Title: At2g25270 – Transmembrane protein, Arabidopsis thaliana

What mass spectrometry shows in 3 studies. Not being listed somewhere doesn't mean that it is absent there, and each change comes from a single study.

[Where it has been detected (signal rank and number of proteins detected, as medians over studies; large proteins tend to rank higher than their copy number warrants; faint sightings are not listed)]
- whole plant	no. 5500 of 10000 (1 study)

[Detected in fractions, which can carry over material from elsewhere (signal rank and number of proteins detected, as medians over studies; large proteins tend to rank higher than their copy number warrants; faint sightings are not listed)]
- cultured cells, clathrin-coated vesicles	no. 260 of 3400 (1 study)

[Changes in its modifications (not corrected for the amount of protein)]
- K538 ubiquitination (K-ε-GG) (AT2G25270): dexamethasone (10 µM, 6 h, VND7 induction) vs mock, in VND7-VP16-GR line [10-day-old Arabidopsis thaliana seedlings]: 2-fold lower (n=4)